Mitochondrial import inner membrane translocase subunit TIM44 (TIM44) in Saccharomyces cerevisiae

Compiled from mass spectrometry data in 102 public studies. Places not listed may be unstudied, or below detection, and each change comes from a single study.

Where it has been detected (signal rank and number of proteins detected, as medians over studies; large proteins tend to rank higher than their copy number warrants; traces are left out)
  cultured cells	no. 730 of 3000 (84 studies, middle half 600 to 840)
  meiotic cells	no. 840 of 2600 (1 study)
  colonies	no. 960 of 2500 (1 study)

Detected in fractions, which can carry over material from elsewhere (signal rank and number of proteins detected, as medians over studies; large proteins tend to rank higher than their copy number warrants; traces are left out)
  cultured cells, carbonate-washed membranes	no. 160 of 2900 (1 study)
  cultured cells, mitochondria	no. 160 of 2600 (7 studies, 76 to 260)
  cultured cells, 3,000 g pellet	no. 260 of 3900 (1 study)
  cultured cells, 1,000 g pellet	no. 320 of 3900 (1 study)
  cultured cells, vacuoles	no. 250 of 2100 (1 study)
  cultured cells, crude membranes	no. 360 of 3500 (1 study)
  cultured cells, ER membranes, Rtn1 immunoisolation	no. 280 of 1600 (1 study)
  cultured cells, nucleus	no. 450 of 3400 (2 studies, 260 to 640)
  cultured cells, insoluble fraction	no. 490 of 3000 (2 studies, 480 to 500)
  cultured cells, vacuolar membrane	no. 520 of 2600 (1 study)
  cultured cells, ER membranes, Elo3 immunoisolation	no. 590 of 2100 (1 study)
  cultured cells, 6,000 g pellet	no. 850 of 4000 (1 study)
  cultured cells, chromatin	no. 960 of 4000 (1 study)

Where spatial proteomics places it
  mitochondrion	yeast cells

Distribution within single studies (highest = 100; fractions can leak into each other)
  fractions of cultured cells: ER membranes, Rtn1 immunoisolation 100, carbonate-washed membranes 77, crude membranes 40, whole 27
  fractions of cultured cells: 3,000 g pellet 100, 1,000 g pellet 81, 6,000 g pellet 21, 12,000 g pellet 1, down to 78,000 g pellet 1

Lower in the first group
  10 h vs 0 h in sporulation medium, in diploid SK1 budding yeast cells: 1.5-fold (n=3)

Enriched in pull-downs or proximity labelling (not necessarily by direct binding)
  Mic60-PA pull-down vs untagged wild-type control, in Protein A affinity purifications from Saccharomyces cerevisiae mitochondria: 5.9-fold (n=4)
  intermembrane space APEX vs no APEX, wild type, in streptavidin pull-downs of biotinylated proteins from isolated mitochondria of Saccharomyces cerevisiae: 11-fold (n=4)

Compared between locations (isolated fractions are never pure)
  Elo3-isolated ER membranes vs whole cell lysate, in Saccharomyces cerevisiae cells expressing Elo3 bait grown in SCD complete medium: 1.5-fold higher (n=3)

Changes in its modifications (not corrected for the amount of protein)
  S102 phosphorylation (Q01852): nitrogen starvation vs exponential growth, wild type, in Saccharomyces cerevisiae wild-type cells grown in synthetic dextrose complete medium: 2.2-fold lower (n=6)
  S168 phosphorylation (Q01852): nitrogen starvation vs exponential growth, wild type, in Saccharomyces cerevisiae wild-type cells grown in synthetic dextrose complete medium: 2.9-fold lower (n=6)
  S169 phosphorylation (Q01852): nitrogen starvation vs exponential growth, wild type, in Saccharomyces cerevisiae wild-type cells grown in synthetic dextrose complete medium: 3.6-fold lower (n=6)